# FI06485p (CG7090), Drosophila melanogaster

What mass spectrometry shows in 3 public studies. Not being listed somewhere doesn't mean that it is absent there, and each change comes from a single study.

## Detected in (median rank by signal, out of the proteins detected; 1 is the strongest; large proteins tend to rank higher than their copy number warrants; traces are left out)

prepupa — no. 980 of 6900 (1 study)
larva — no. 1300 of 5100 (2 studies, 1200 to 1400)
S2R+ cells — no. 1400 of 4200 (1 study)

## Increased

Lsp2 knockdown vs control — Drosophila melanogaster prepupae — 1.9-fold (n=6)

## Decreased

Virilizer knockdown vs lacZ control knockdown — Drosophila S2R+ cells — 1.7-fold (n=4)